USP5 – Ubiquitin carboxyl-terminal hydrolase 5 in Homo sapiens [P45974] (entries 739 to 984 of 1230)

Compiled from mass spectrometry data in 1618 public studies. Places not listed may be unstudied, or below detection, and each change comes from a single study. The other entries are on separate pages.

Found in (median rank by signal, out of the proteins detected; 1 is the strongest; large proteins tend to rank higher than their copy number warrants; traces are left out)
HGEK-16 gingival keratinocytes (Homo sapiens with Aggregatibacter actinomycetemcomitans) [rank 840 of 3300 (1 study)]
oral squamous cell carcinoma tissue [rank 610 of 1700 (1 study)]
H1944 cells [rank 760 of 2700 (1 study)]
OMM2.5 cells [rank 860 of 3400 (1 study)]
BT12 cells [rank 720 of 2400 (1 study)]
HPAF-II cells [rank 920 of 3800 (2 studies, 810 to 1000)]
cerebellar cortex [rank 500 of 1100 (2 studies, 180 to 830)]
MDA-MB-415 cells [rank 950 of 4000 (1 study)]
HSC-6 cells [rank 860 of 3200 (1 study)]
A549-ACE2 cells (Homo sapiens with Severe acute respiratory syndrome-related coronavirus) [rank 1100 of 5700 (1 study)]
prostate tumor orthograft (Homo sapiens with Mus musculus) [rank 820 of 3000 (1 study)]
lymph node perfusate [rank 580 of 1500 (1 study)]
occipital artery [rank 980 of 4200 (1 study)]
retina [rank 970 of 4100 (2 studies, 930 to 1000)]
sputum [rank 710 of 2200 (2 studies, 700 to 730)]
mature monocyte-derived dendritic cells (Homo sapiens with human herpesvirus 2) [rank 940 of 3800 (1 study)]
skeletal muscle [rank 700 of 2100 (16 studies, middle half 570 to 800)]
pelvis [rank 1100 of 5400 (1 study)]
PL45 cells [rank 760 of 2500 (1 study)]
left atrial appendage [rank 710 of 2200 (1 study)]
triple-negative breast cancer cells [rank 730 of 2300 (1 study)]
infected red blood cells (Plasmodium falciparum with Homo sapiens) [rank 670 of 1900 (1 study)]
medulla oblongata [rank 830 of 2900 (1 study)]
HPNE cells [rank 1100 of 4900 (1 study)]
D283 Med cells [rank 1500 of 9600 (1 study)]
small airway [rank 790 of 2600 (1 study)]
liver spheroids [rank 930 of 3600 (2 studies, 810 to 1100)]
MO3.13 cells [rank 660 of 1800 (4 studies, 23 to 850)]
epidermis [rank 700 of 2100 (4 studies, 340 to 770)]
LN-18 cells [rank 740 of 2300 (1 study)]
valve interstitial cells [rank 1400 of 7600 (1 study)]
white blood cells [rank 720 of 2100 (2 studies, 340 to 1100)]
imBMEP-A cells [rank 930 of 3500 (1 study)]
sonicate fluid [rank 680 of 1900 (2 studies, 510 to 850)]
OE33 cells [rank 1100 of 4600 (2 studies)]
HSMM-C3 cells [rank 1000 of 4100 (1 study)]
surgical drain fluid [rank 650 of 1700 (1 study)]
HEL cells [rank 1200 of 5500 (1 study)]
monocyte-derived mature dendritic cells (Homo sapiens with Human alphaherpesvirus 2) [rank 1000 of 3900 (1 study)]
PEO1 cells [rank 1300 of 6300 (1 study)]
visceral adipose tissue [rank 760 of 2300 (3 studies, 400 to 880)]
epithelium overlying fibroblastic foci [rank 810 of 2500 (1 study)]
143B cells [rank 1100 of 4500 (1 study)]
tumor pericytes [rank 1200 of 5600 (1 study)]
NCI-H660 cells [rank 1600 of 9500 (1 study)]
bile [rank 730 of 2000 (2 studies, 500 to 960)]
THP-1 cells (Homo sapiens with Mycobacterium marinum) [rank 900 of 3100 (1 study)]
adipose-derived stem cells [rank 910 of 3100 (1 study)]
skeletal muscle organoids [rank 500 of 920 (1 study)]
hepatocytes [rank 980 of 3500 (7 studies, 800 to 1400)]
ovary [rank 990 of 3600 (2 studies, 890 to 1100)]
intermediate monocytes [rank 1100 of 4100 (1 study)]
hepatocyte-like cells [rank 950 of 3300 (1 study)]
pancreatic ductal adenocarcinoma cells [rank 630 of 1400 (1 study)]
jejunal enterocytes [rank 1300 of 6200 (1 study)]
HPDE cells [rank 840 of 2500 (1 study)]
HK-2 cells [rank 1100 of 4600 (2 studies, 360 to 1900)]
SK-HEP-1 cells [rank 1000 of 3600 (1 study)]
P12-ICHIKAWA cells [rank 970 of 3300 (1 study)]
HEK293T cells (Homo sapiens with Human immunodeficiency virus 2) [rank 480 of 820 (1 study)]
dermal interstitial fluid [rank 610 of 1300 (1 study)]
lymph node [rank 760 of 2000 (1 study)]
Huh7 cells (Homo sapiens with Zika virus) [rank 720 of 1800 (1 study)]
nasal secretions [rank 640 of 1400 (1 study)]
ascending colon [rank 820 of 2300 (1 study)]
kidney [rank 940 of 3000 (9 studies, middle half 680 to 1000)]
dental pulp [rank 520 of 870 (1 study)]
hepatocyte spheroids [rank 1000 of 3200 (3 studies, 940 to 1100)]
PC-3 and PC-3M cells [rank 920 of 2600 (1 study)]
vertebra bone marrow [rank 1300 of 5400 (1 study)]
fibroblastic foci [rank 810 of 2000 (2 studies, 780 to 850)]
skeletal muscle fibers [rank 900 of 2400 (4 studies, 500 to 1300)]
ACH-3P cells [rank 940 of 2600 (1 study)]
HEK293T cells (Homo sapiens with Human immunodeficiency virus 1) [rank 520 of 800 (1 study)]
head and neck squamous cell carcinoma tumor [rank 1800 of 9200 (1 study)]
meninges [rank 980 of 2800 (2 studies, 590 to 1400)]
THP-1 macrophages [rank 1300 of 4800 (8 studies, middle half 1100 to 1500)]
olfactory mucosa [rank 1100 of 3300 (1 study)]
CFPAC-1 cells [rank 880 of 2200 (2 studies, 680 to 1100)]
menstrual blood-derived mesenchymal stem cells [rank 680 of 1300 (1 study)]
thyroid [rank 840 of 1900 (3 studies, 380 to 1300)]
lung airway cells [rank 740 of 1500 (1 study)]
endometrial stromal cells [rank 690 of 1300 (1 study)]
placental villi (Homo sapiens with Zika virus) [rank 1100 of 3200 (1 study)]
skull [rank 1300 of 4200 (2 studies, 780 to 1800)]
myotubes [rank 980 of 2500 (3 studies, 530 to 1000)]
Huh7 cells (Homo sapiens with Poliovirus) [rank 830 of 1800 (1 study)]
THP-1 macrophages (Homo sapiens with Vaccinia virus) [rank 1700 of 7200 (1 study)]
iPSC-derived skeletal muscle cells [rank 680 of 1200 (1 study)]
skin dermal-epidermal junction [rank 600 of 920 (1 study)]
myocardium [rank 1100 of 2800 (1 study)]
amnion [rank 920 of 2100 (1 study)]
anus [rank 1000 of 2600 (1 study)]
3D bone model [rank 1200 of 3300 (1 study)]
HCT-15 cells [rank 1600 of 5900 (2 studies, 660 to 2500)]
placental villi [rank 1200 of 3200 (1 study)]
drain fluid [rank 790 of 1500 (1 study)]
MCF7-TR cells [rank 740 of 1300 (1 study)]
prostate [rank 1100 of 2500 (3 studies, 580 to 1400)]
right atrial appendage [rank 1300 of 3900 (1 study)]
left ventricle myocardium [rank 1100 of 2700 (2 studies, 640 to 1600)]
RH36 cells [rank 1400 of 4300 (1 study)]
proximal tubular epithelial cells [rank 1700 of 6400 (1 study)]
3D intestinal model [rank 710 of 1100 (1 study)]
duodenum [rank 840 of 1500 (1 study)]
craniopharyngioma [rank 1300 of 3600 (1 study)]
outer annulus fibrosus [rank 850 of 1500 (1 study)]
rectal cancer [rank 1400 of 4000 (1 study)]
OV231 cells [rank 1900 of 7200 (1 study)]
pelvis bone marrow [rank 1600 of 5500 (1 study)]
distal colon [rank 890 of 1600 (1 study)]
IMR-90 cells [rank 1900 of 7500 (1 study)]
H460 cells [rank 1500 of 4800 (2 studies, 1400 to 1700)]
melanoma tumor [rank 1200 of 2700 (1 study)]
QH cells [rank 1400 of 3500 (1 study)]
mature scar [rank 870 of 1400 (1 study)]
Huh7 cells (Homo sapiens with Dengue virus) [rank 990 of 1800 (1 study)]
gastric tumor tissue [rank 890 of 1500 (1 study)]
epiretinal membrane [rank 790 of 1200 (1 study)]
3D intestinal model (Homo sapiens with Entamoeba histolytica) [rank 820 of 1200 (1 study)]
muscle-tendon tissue [rank 1300 of 3000 (1 study)]
skull bone marrow [rank 1500 of 4300 (1 study)]
induced hepatocytes [rank 1800 of 5900 (1 study)]
semen [rank 1000 of 1800 (1 study)]
proximal colon [rank 940 of 1600 (1 study)]
interventricular septum [rank 1800 of 5400 (1 study)]
alveolar type 2 epithelial cells [rank 1200 of 2600 (1 study)]
bile duct [rank 1600 of 4600 (1 study)]
urine [rank 1100 of 2100 (4 studies, 350 to 1700)]
decidua [rank 1100 of 1900 (1 study)]
lung alveoli [rank 1000 of 1700 (1 study)]
RMG-1 cells [rank 1200 of 2500 (1 study)]
B-ALL cells [rank 1100 of 1800 (1 study)]
C-33 A cells [rank 920 of 1400 (1 study)]
terminal ileum [rank 970 of 1500 (1 study)]
H1975 cells [rank 1400 of 3000 (1 study)]
gastric tumor tissue immune cells [rank 1000 of 1600 (1 study)]
intervertebral disc (Homo sapiens with Mycobacterium tuberculosis) [rank 960 of 1400 (1 study)]
SiHa cells [rank 980 of 1400 (1 study)]
HFF cells infected with parasites (Toxoplasma gondii with Homo sapiens) [rank 1700 of 4000 (1 study)]
HepaRG cells [rank 1300 of 2200 (3 studies, 1100 to 1300)]
intestine [rank 1400 of 2400 (2 studies, 1300 to 1500)]
CuFi-5 cells [rank 1800 of 3700 (1 study)]
SF188 cells [rank 1600 of 2800 (1 study)]
mammary xenograft tumor (Homo sapiens with Mus musculus) [rank 2900 of 8100 (1 study)]
N/TERT-1 keratinocytes [rank 3000 of 6900 (1 study)]

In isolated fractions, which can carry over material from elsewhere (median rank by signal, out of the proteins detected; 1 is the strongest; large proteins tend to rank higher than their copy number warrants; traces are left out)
DOK cells, migrasomes [rank 11 of 2300 (1 study)]
fibroblasts, cytosol [rank 160 of 6100 (1 study)]
frontal cortex, sarkosyl-insoluble fraction [rank 94 of 2100 (1 study)]
fibroblasts, cytosol (Homo sapiens with Murine respirovirus) [rank 160 of 5900 (1 study)]
brain, sarkosyl-insoluble fraction [rank 120 of 2500 (1 study)]
cerebral cortex, insoluble fraction [rank 81 of 1200 (1 study)]
MDS-L cells, nucleus [rank 120 of 2400 (1 study)]
iPSC-derived cortical neurons, insoluble fraction [rank 150 of 3200 (1 study)]
LNCaP cells, extracellular vesicles [rank 200 of 3800 (1 study)]
brain microvessels, microvessels [rank 140 of 1600 (1 study)]
Huh7 cells, cytoplasm [rank 260 of 5700 (1 study)]
seminal plasma, extracellular vesicles [rank 170 of 2200 (1 study)]
HCT116 cells, cytoplasm [rank 190 of 3000 (2 studies, 170 to 210)]
red blood cells, membranes [rank 120 of 1100 (1 study)]
angular gyrus, Sarkosyl-soluble fraction [rank 250 of 4000 (1 study)]
cerebral cortex, synaptoneurosomes [rank 290 of 5400 (1 study)]
iPSC-derived motor neurons, synaptosomes [rank 240 of 3300 (1 study)]
naive pluripotent stem cells, chromatin [rank 320 of 5600 (1 study)]
HEK293 cells, soluble fraction [rank 290 of 4300 (1 study)]
iPSC-derived astrocytes, extracellular vesicles [rank 260 of 3600 (1 study)]
fetal cortex cerebroids, soluble ECM fraction [rank 240 of 2800 (1 study)]
HEK293 cells, cytosol [rank 280 of 3500 (1 study)]
HEK293F cells, cytosol [rank 260 of 2900 (1 study)]
cerebral cortex, sarkosyl-insoluble fraction [rank 210 of 1800 (1 study)]
MIA PaCa-2 cells, soluble fraction [rank 220 of 2000 (1 study)]
angular gyrus, sarkosyl-insoluble fraction [rank 430 of 7500 (1 study)]
spinal cord, synaptoneurosomes [rank 370 of 5500 (1 study)]
hemodialysis filter membrane eluate, eluate [rank 160 of 1000 (1 study)]
myotubes, culture medium [rank 270 of 2500 (1 study)]
subventricular zone, extracellular matrix [rank 150 of 700 (1 study)]
parietal cortex, extracellular matrix [rank 140 of 590 (1 study)]
MCF-7 cells, extracellular vesicles [rank 280 of 2300 (2 studies, 140 to 410)]
spinal cord, insoluble fraction [rank 150 of 690 (1 study)]
cerebral cortex, synaptosomes [rank 170 of 840 (1 study)]
iPSC-derived astrocytes, extracellular vesicles (Homo sapiens with JC polyomavirus) [rank 360 of 3600 (1 study)]
fetal cortex cerebroids, insoluble extracellular matrix fraction [rank 300 of 2500 (1 study)]
MDA-MB-231 cells, sheddome supernatant [rank 270 of 2100 (1 study)]
HIPEC cells, extracellular vesicles (Homo sapiens with Human betaherpesvirus 5) [rank 290 of 2300 (1 study)]
cerebral cortex, microvessels [rank 470 of 6100 (1 study)]
fetal cortex cerebroids, cellular CHAPS-soluble fraction [rank 320 of 2700 (1 study)]
SU-DHL-5 cells, chromatin [rank 360 of 3400 (1 study)]
HEK293F cells, cytoplasm [rank 500 of 5700 (1 study)]
HIPEC cells, extracellular vesicles [rank 310 of 2200 (1 study)]
frontal cortex, extracellular matrix [rank 200 of 900 (1 study)]
A549 cells, culture medium [rank 370 of 2900 (2 studies, 350 to 390)]
substantia nigra pars compacta, neuromelanin granules [rank 240 of 1200 (1 study)]
engineered vascular tissue, ECM-enriched extract (guanidine) [rank 630 of 7800 (1 study)]
foreskin fibroblasts, cytoplasm [rank 550 of 5900 (1 study)]
H1299 cells, nuclear inclusions [rank 420 of 3300 (1 study)]
pancreatic cancer cell lines, cell surface [rank 430 of 3600 (1 study)]
engineered vascular tissue, soluble extract [rank 660 of 8100 (1 study)]
H1703 cells, culture medium [rank 250 of 1100 (1 study)]
MDA-MB-231 cells, culture medium [rank 410 of 2800 (2 studies)]
bronchoalveolar lavage fluid, depleted of abundant proteins [rank 320 of 1700 (1 study)]
skin, cellular extract [rank 310 of 1500 (1 study)]
LS1034 cells, culture medium [rank 600 of 5700 (1 study)]
NB-EBC1 cells, plasma membrane [rank 570 of 5000 (1 study)]
glioblastoma cells, culture medium [rank 390 of 2300 (2 studies, 360 to 420)]
HEK293T cells, FUS droplets [rank 400 of 2400 (1 study)]
SiHa cells, cytoplasm [rank 380 of 2200 (1 study)]
DiFi cells, extracellular nanoparticles [rank 300 of 1300 (1 study)]
aorta, anion exchange early peak [rank 290 of 1200 (1 study)]
trophectoderm stem cells, extracellular vesicles [rank 400 of 2300 (1 study)]
MEG-01 cells, secretome [rank 410 of 2300 (1 study)]
U2OS cells, nucleus [rank 470 of 3100 (1 study)]
16HBE14o- cells, extracellular vesicles [rank 290 of 1200 (1 study)]
K562 cells, lysosomal insoluble fraction [rank 520 of 3600 (1 study)]
retinal pigment epithelium, mitochondria-enriched fraction [rank 560 of 4100 (1 study)]
LN-308 cells, culture medium [rank 290 of 1100 (1 study)]
middle frontal gyrus, membranes [rank 360 of 1700 (1 study)]
brain microvascular endothelial cells, culture medium [rank 370 of 1700 (1 study)]
U2OS cells, SDS-insoluble fraction [rank 290 of 1000 (1 study)]
HNSCC cell lines, culture medium [rank 500 of 3000 (1 study)]
virions (Human betaherpesvirus 5 with Homo sapiens) [rank 490 of 2800 (1 study)]
blood plasma, extracellular vesicles [rank 390 of 1700 (2 studies, 180 to 590)]
neuroblastoma xenograft, plasma membrane [rank 630 of 4400 (1 study)]
primary NK cells, extracellular vesicles [rank 400 of 1700 (1 study)]
substantia nigra, synaptosomes [rank 310 of 1100 (1 study)]
Huh7 cells, culture medium [rank 360 of 1400 (1 study)]
lung cancer cell lines, culture medium [rank 630 of 4100 (1 study)]
aorta, anion exchange late peak [rank 340 of 1200 (1 study)]
C-33 A cells, cytoplasm [rank 470 of 2300 (1 study)]
K562 cells, NP-40-soluble fraction [rank 730 of 5400 (1 study)]
HBEC34-KT cells, culture medium [rank 370 of 1400 (1 study)]
MIA PaCa-2 cells, culture medium [rank 510 of 2600 (2 studies, 380 to 640)]
HEK293 cells, culture medium [rank 520 of 2500 (1 study)]
MDA-MB-231 cells, cytosol [rank 670 of 4200 (1 study)]
HCT116 cells, membranes [rank 580 of 3100 (2 studies, 450 to 700)]
MHCC97L cells, extracellular vesicles [rank 400 of 1500 (1 study)]
pancreatic cancer cell lines, culture medium [rank 680 of 4100 (1 study)]
Jurkat cells, extracellular vesicles [rank 680 of 4100 (2 studies, 560 to 810)]
AMO-1 cells, cell surface [rank 510 of 2200 (1 study)]
brain white matter, myelin [rank 740 of 4600 (1 study)]
kidney organoids, extracellular matrix [rank 650 of 3500 (1 study)]
LAPC-4 cells, extracellular vesicles [rank 820 of 5600 (1 study)]
MOLM-14 cells, extracellular vesicles [rank 590 of 2800 (1 study)]
aorta, whole extract [rank 500 of 2000 (1 study)]
cancer-associated fibroblasts, culture medium [rank 720 of 4100 (1 study)]
BLaER1 cells, chromatin [rank 780 of 4800 (1 study)]
blood plasma, depleted of abundant proteins [rank 480 of 1800 (2 studies, 360 to 610)]